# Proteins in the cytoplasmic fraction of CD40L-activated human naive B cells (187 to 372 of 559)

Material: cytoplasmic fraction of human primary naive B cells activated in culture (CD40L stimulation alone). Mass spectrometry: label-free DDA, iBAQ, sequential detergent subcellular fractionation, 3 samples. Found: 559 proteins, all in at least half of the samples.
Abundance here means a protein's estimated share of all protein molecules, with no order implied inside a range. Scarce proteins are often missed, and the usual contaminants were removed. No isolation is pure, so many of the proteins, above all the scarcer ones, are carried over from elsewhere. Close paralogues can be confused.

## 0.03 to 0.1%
ACP1, Low molecular weight phosphotyrosine protein phosphatase: annotated in: cytoplasm
ACTR3, Actin-related protein 3: annotated in: cytoplasm and cytoskeleton
ADK, Adenosine kinase: annotated in: nucleus and cytoplasm
ALDH9A1, 4-trimethylaminobutyraldehyde dehydrogenase: annotated in: cytoplasm and cytosol
ANP32E, Acidic leucine-rich nuclear phosphoprotein 32 family member E: annotated in: cytoplasm and nucleus
ANXA1, Annexin A1: annotated in: nucleus and cytoplasm
ANXA11, Annexin A11: annotated in: cytoplasm and melanosome
ANXA7, Annexin A7
APEX1, DNA repair nuclease/redox regulator APEX1: annotated in: nucleus and nucleolus
ARPC5, Actin-related protein 2/3 complex subunit 5: annotated in: cytoplasm and cytoskeleton
ATP5F1B, ATP synthase F(1) complex subunit beta, mitochondrial: annotated in: mitochondrion
BOLA2, BolA-like protein 2: annotated in: cytoplasm and nucleus
CACYBP, Calcyclin-binding protein: annotated in: nucleus and cytoplasm
CAT, Catalase: annotated in: peroxisome
CBR1, Carbonyl reductase [NADPH] 1: annotated in: cytoplasm
CBX1, Chromobox protein homolog 1: annotated in: nucleus
CBX3, Chromobox protein homolog 3: annotated in: nucleus
CCT2, T-complex protein 1 subunit beta: annotated in: cytoplasm
CCT5, T-complex protein 1 subunit epsilon: annotated in: cytoplasm and cytoskeleton
CCT6A, T-complex protein 1 subunit zeta: annotated in: cytoplasm
CCT7, T-complex protein 1 subunit eta: annotated in: cytoplasm
CYRIB, CYFIP-related Rac1 interactor B: annotated in: membrane and mitochondrion
EHD1, EH domain-containing protein 1: annotated in: recycling endosome membrane and early endosome membrane
EIF3F, Eukaryotic translation initiation factor 3 subunit F: annotated in: cytoplasm
EIF6, Eukaryotic translation initiation factor 6: annotated in: cytoplasm and nucleus
FUBP1, Far upstream element-binding protein 1: annotated in: nucleus
FUS/TAF15, RNA-binding protein FUS: annotated in: nucleus
GPX1, Glutathione peroxidase 1: annotated in: cytoplasm and mitochondrion
GRHPR, Glyoxylate reductase/hydroxypyruvate reductase
HDGF, Hepatoma-derived growth factor: annotated in: nucleus and cytoplasm
HNRNPF, Heterogeneous nuclear ribonucleoprotein F: annotated in: nucleus and nucleoplasm
HNRNPR, Heterogeneous nuclear ribonucleoprotein R: annotated in: nucleus and microsome
HSPA1B/HSPA1A, Heat shock 70 kDa protein 1B: annotated in: cytoplasm and cytoskeleton
HSPA5, Endoplasmic reticulum chaperone BiP: annotated in: endoplasmic reticulum and melanosome
ILF2, Interleukin enhancer-binding factor 2: annotated in: nucleus and nucleolus
IMPA1, Inositol monophosphatase 1: annotated in: cytoplasm
LYZ, Lysozyme C: annotated in: secreted
MAGOH/MAGOHB, Protein mago nashi homolog: annotated in: nucleus and cytoplasm
MAPK1, Mitogen-activated protein kinase 1: annotated in: cytoplasm and cytoskeleton
MS4A1, B-lymphocyte antigen CD20: annotated in: cell membrane
MYH9, Myosin-9: annotated in: cytoplasm and cytoskeleton
NAGK, N-acetyl-D-glucosamine kinase
NPM1, Nucleophosmin: annotated in: nucleus and nucleolus
OTUB1, Ubiquitin thioesterase OTUB1: annotated in: cytoplasm
PABPC1, Polyadenylate-binding protein 1: annotated in: cytoplasm and stress granule
PARP1, Poly [ADP-ribose] polymerase 1: annotated in: chromosome and nucleus
PFKL, ATP-dependent 6-phosphofructokinase, liver type: annotated in: cytoplasm
PGLS, 6-phosphogluconolactonase: annotated in: cytoplasm
PSMA6, Proteasome subunit alpha type-6: annotated in: cytoplasm and nucleus
PSMB2, Proteasome subunit beta type-2: annotated in: cytoplasm and nucleus
PSMB3, Proteasome subunit beta type-3: annotated in: cytoplasm and nucleus
PSMB8, Proteasome subunit beta type-8: annotated in: cytoplasm and nucleus
RANBP1, Ran-specific GTPase-activating protein
RPL14, Large ribosomal subunit protein eL14: annotated in: cytoplasm
RPL23, Large ribosomal subunit protein uL14: annotated in: cytoplasm
RPL3, Large ribosomal subunit protein uL3: annotated in: nucleus and nucleolus
RPS10/RPS10P5, Small ribosomal subunit protein eS10: annotated in: cytoplasm and nucleus
RPS7, Small ribosomal subunit protein eS7: annotated in: cytoplasm and cytoskeleton
SNRPD2, Small nuclear ribonucleoprotein Sm D2: annotated in: cytoplasm and cytosol
SNRPE, Small nuclear ribonucleoprotein E: annotated in: cytoplasm and cytosol
SNX2, Sorting nexin-2: annotated in: early endosome membrane and cell projection
SRSF6, Serine/arginine-rich splicing factor 6: annotated in: nucleus
TCP1, T-complex protein 1 subunit alpha: annotated in: cytoplasm and cytosol
TUBB4B/TUBB4A/TUBB3, Tubulin beta-4B chain: annotated in: cytoplasm and cytoskeleton
UGP2, UTP--glucose-1-phosphate uridylyltransferase: annotated in: cytoplasm
YBX1/YBX3/YBX2, Y-box-binding protein 1: annotated in: cytoplasm and nucleus

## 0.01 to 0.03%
ABCE1, ATP-binding cassette sub-family E member 1: annotated in: cytoplasm and mitochondrion
ACTB, Actin, cytoplasmic 1: annotated in: cytoplasm and cytoskeleton
AHSA1, Activator of 90 kDa heat shock protein ATPase homolog 1: annotated in: cytoplasm and cytosol
AKR1A1, Aldo-keto reductase family 1 member A1: annotated in: cytoplasm and cytosol
ALDOC, Fructose-bisphosphate aldolase C
ANP32B, Acidic leucine-rich nuclear phosphoprotein 32 family member B: annotated in: nucleus and cytoplasm
ARPC1B, Actin-related protein 2/3 complex subunit 1B: annotated in: cytoplasm and cytoskeleton
ATIC, Bifunctional purine biosynthesis protein ATIC: annotated in: cytoplasm and cytosol
ATP5F1A, ATP synthase F(1) complex subunit alpha, mitochondrial: annotated in: mitochondrion and cell membrane
BAX, Apoptosis regulator BAX: annotated in: mitochondrion and cytoplasm
BUB3, Mitotic checkpoint protein BUB3: annotated in: nucleus and chromosome
CAPZA2, F-actin-capping protein subunit alpha-2
CLTC, Clathrin heavy chain 1: annotated in: cytoplasmic vesicle membrane and membrane
CPNE1, Copine-1: annotated in: nucleus and cytoplasm
CPPED1, Serine/threonine-protein phosphatase CPPED1: annotated in: cytoplasm
CPSF6, Cleavage and polyadenylation specificity factor subunit 6: annotated in: nucleus and nucleoplasm
CTSZ, Cathepsin Z: annotated in: lysosome
DARS1, Aspartate--tRNA ligase, cytoplasmic: annotated in: cytoplasm and cytosol
DBNL, Drebrin-like protein: annotated in: cytoplasm and cytoskeleton
DCXR, L-xylulose reductase: annotated in: membrane
DDAH2, Putative hydrolase DDAH2: annotated in: cytoplasm and mitochondrion
DDX17, Probable ATP-dependent RNA helicase DDX17: annotated in: nucleus and nucleolus
DNPEP, Aspartyl aminopeptidase: annotated in: cytoplasm
EEF1B2, Elongation factor 1-beta
EEF1E1, Eukaryotic translation elongation factor 1 epsilon-1: annotated in: cytoplasm and cytosol
EIF2S1, Eukaryotic translation initiation factor 2 subunit 1: annotated in: cytoplasm and stress granule
EIF3I, Eukaryotic translation initiation factor 3 subunit I: annotated in: cytoplasm
EIF4A2, Eukaryotic initiation factor 4A-II
EIF4A3, Eukaryotic initiation factor 4A-III: annotated in: nucleus and cytoplasm
EIF4H, Eukaryotic translation initiation factor 4H: annotated in: cytoplasm and perinuclear region
ERP29, Endoplasmic reticulum resident protein 29: annotated in: endoplasmic reticulum and melanosome
ESD, S-formylglutathione hydrolase: annotated in: cytoplasm and cytoplasmic vesicle
FABP5, Fatty acid-binding protein 5: annotated in: cytoplasm and nucleus
FARSB, Phenylalanine--tRNA ligase beta subunit: annotated in: cytoplasm
FERMT3, Fermitin family homolog 3: annotated in: cell projection and podosome
FKBP1A, Peptidyl-prolyl cis-trans isomerase FKBP1A: annotated in: cytoplasm and cytosol
G6PD, Glucose-6-phosphate 1-dehydrogenase: annotated in: cytoplasm and cytosol
GSTO1, Glutathione S-transferase omega-1: annotated in: cytoplasm and cytosol
H1-10, Histone H1.10: annotated in: nucleus and chromosome
HARS1/HARS2, Histidine--tRNA ligase, cytoplasmic: annotated in: cytoplasm
HLA-A, HLA class I histocompatibility antigen, A alpha chain: annotated in: cell membrane and endoplasmic reticulum
HLA-B, HLA class I histocompatibility antigen, B alpha chain: annotated in: cell membrane and endoplasmic reticulum
HLA-DQB1, HLA class II histocompatibility antigen, DQ beta 1 chain: annotated in: cell membrane and endoplasmic reticulum
HLA-DRA, HLA class II histocompatibility antigen, DR alpha chain: annotated in: cell membrane and endoplasmic reticulum
HNRNPA3, Heterogeneous nuclear ribonucleoprotein A3: annotated in: nucleus
HNRNPAB, Heterogeneous nuclear ribonucleoprotein A/B: annotated in: nucleus and cytoplasm
HNRNPH3, Heterogeneous nuclear ribonucleoprotein H3: annotated in: nucleus
HPRT1, Hypoxanthine-guanine phosphoribosyltransferase: annotated in: cytoplasm
HSPD1, 60 kDa heat shock protein, mitochondrial: annotated in: mitochondrion
HVCN1, Voltage-gated hydrogen channel 1: annotated in: cell membrane and apical cell membrane
IDH1, Isocitrate dehydrogenase [NADP] cytoplasmic: annotated in: cytoplasm and cytosol
IMPDH2, Inosine-5'-monophosphate dehydrogenase 2: annotated in: cytoplasm and nucleus
IQGAP1, Ras GTPase-activating-like protein IQGAP1: annotated in: cell membrane and nucleus
KARS1, Lysine--tRNA ligase: annotated in: cytoplasm and cytosol
KHSRP, Far upstream element-binding protein 2: annotated in: nucleus and cytoplasm
KPNB1, Importin subunit beta-1: annotated in: cytoplasm and nucleus
LIMD2, LIM domain-containing protein 2: annotated in: cytoplasm and nucleus
LMNB1, Lamin-B1: annotated in: nucleus
LSM6, U6 snRNA-associated Sm-like protein LSm6: annotated in: cytoplasm and nucleus
LUC7L2/FMC1, Putative RNA-binding protein Luc7-like 2: annotated in: nucleus and nucleoplasm
LYPLA1, Acyl-protein thioesterase 1: annotated in: cytoplasm and cell membrane
MARCKSL1, MARCKS-related protein: annotated in: cytoplasm and cytoskeleton
MAT2A, S-adenosylmethionine synthase isoform type-2
MAT2B, Methionine adenosyltransferase 2 subunit beta
MDH2, Malate dehydrogenase, mitochondrial: annotated in: mitochondrion
MPO, Myeloperoxidase: annotated in: lysosome
NAP1L1, Nucleosome assembly protein 1-like 1: annotated in: nucleus and melanosome
NASP, Nuclear autoantigenic sperm protein: annotated in: cytoplasm and nucleus
NPEPPS, Puromycin-sensitive aminopeptidase: annotated in: cytoplasm and cytosol
NSFL1C, NSFL1 cofactor p47: annotated in: nucleus and Golgi
NUDT5, ADP-sugar pyrophosphatase: annotated in: nucleus
PABPN1/BCL2L2, Polyadenylate-binding protein 2: annotated in: nucleus and cytoplasm
PCBP2/PCBP3, Poly(rC)-binding protein 2: annotated in: nucleus and cytoplasm
PCMT1, Protein-L-isoaspartate(D-aspartate) O-methyltransferase: annotated in: cytoplasm and cytosol
PDCD4, Programmed cell death protein 4: annotated in: nucleus and cytoplasm
PDLIM1, PDZ and LIM domain protein 1: annotated in: cytoplasm and cytoskeleton
PGAM2/PGAM1, Phosphoglycerate mutase 2
PPIB, Peptidyl-prolyl cis-trans isomerase B: annotated in: virion and endoplasmic reticulum
PPP3CA, Protein phosphatase 3 catalytic subunit alpha: annotated in: cytoplasm and cell membrane
PRKAR1A, cAMP-dependent protein kinase type I-alpha regulatory subunit: annotated in: cell membrane
PRMT1, Protein arginine N-methyltransferase 1: annotated in: nucleus and nucleoplasm
PSMA1, Proteasome subunit alpha type-1: annotated in: cytoplasm and nucleus
PSMD11, 26S proteasome non-ATPase regulatory subunit 11: annotated in: nucleus and cytoplasm
PSMD5, 26S proteasome non-ATPase regulatory subunit 5
PSME3, Proteasome activator complex subunit 3: annotated in: nucleus and cytoplasm
PTPA, Serine/threonine-protein phosphatase 2A activator: annotated in: cytoplasm and nucleus
RAB11B/RAB11A, Ras-related protein Rab-11B: annotated in: recycling endosome membrane and cytoplasmic vesicle
RAB5C, Ras-related protein Rab-5C: annotated in: cell membrane and early endosome membrane
RAB6A/RAB6B, Ras-related protein Rab-6A: annotated in: Golgi and cytoplasmic vesicle
RAB7A, Ras-related protein Rab-7a: annotated in: cytoplasmic vesicle and phagosome membrane
RBMX/RBMXL1, RNA-binding motif protein, X chromosome: annotated in: nucleus
RCC2, Protein RCC2: annotated in: nucleus and nucleolus
RNH1, Ribonuclease inhibitor: annotated in: cytoplasm and nucleus
RPL17, Large ribosomal subunit protein uL22: annotated in: cytoplasm
RPL26L1/RPL26, Ribosomal protein uL24-like
RPL5, Large ribosomal subunit protein uL18: annotated in: cytoplasm and nucleus
RPS11, Small ribosomal subunit protein uS17: annotated in: cytoplasm and nucleus
RPS12, Small ribosomal subunit protein eS12: annotated in: cytoplasm and nucleus
RPS24, Small ribosomal subunit protein eS24: annotated in: cytoplasm and nucleus
RUVBL2, RuvB-like 2: annotated in: nucleus and nucleoplasm
SAE1, SUMO-activating enzyme subunit 1: annotated in: nucleus
SARNP, SAP domain-containing ribonucleoprotein: annotated in: nucleus
SEPTIN1, Septin-1: annotated in: cytoplasm and cytoskeleton
SEPTIN11, Septin-11: annotated in: cytoplasm and cytoskeleton
SEPTIN7, Septin-7: annotated in: cytoplasm and chromosome
SFPQ, Splicing factor, proline- and glutamine-rich: annotated in: nucleus and cytoplasm
SNX5, Sorting nexin-5: annotated in: endosome and early endosome
SOD1, Superoxide dismutase [Cu-Zn]: annotated in: cytoplasm and nucleus
SRI, Sorcin: annotated in: cytoplasm and sarcoplasmic reticulum membrane
SRP14, Signal recognition particle 14 kDa protein: annotated in: cytoplasm
SWAP70, Switch-associated protein 70: annotated in: cytoplasm and cell membrane
SYNCRIP, Heterogeneous nuclear ribonucleoprotein Q: annotated in: cytoplasm and microsome
TES, Testin: annotated in: cytoplasm and cell junction
TMEM109, Voltage-gated monoatomic cation channel TMEM109: annotated in: nucleus and endoplasmic reticulum
TSN, Translin: annotated in: cytoplasm and nucleus
TSTD1, Thiosulfate:glutathione sulfurtransferase: annotated in: cytoplasm and perinuclear region
TUBA4A, Tubulin alpha-4A chain: annotated in: cytoplasm and cytoskeleton
UBE2M, NEDD8-conjugating enzyme Ubc12
VIM, Vimentin: annotated in: cytoplasm and cytoskeleton
YWHAH, 14-3-3 protein eta